Pre-mRNA 3'-end-processing factor FIP1 (fip1l1), Danio rerio

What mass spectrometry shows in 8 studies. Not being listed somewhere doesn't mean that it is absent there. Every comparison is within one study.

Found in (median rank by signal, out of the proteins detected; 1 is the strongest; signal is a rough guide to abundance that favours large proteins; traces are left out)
* retina; #330 of 1300 (1 study)
* brain; #430 of 710 (1 study)
* larval trunk; #1400 of 5700 (1 study)
* endothelial cells; #1100 of 2000 (1 study)
* embryo; #2100 of 5700 (2 studies, 1800 to 2400)
* PAC2 cells; #2800 of 6400 (1 study)
* liver; #3400 of 5200 (1 study)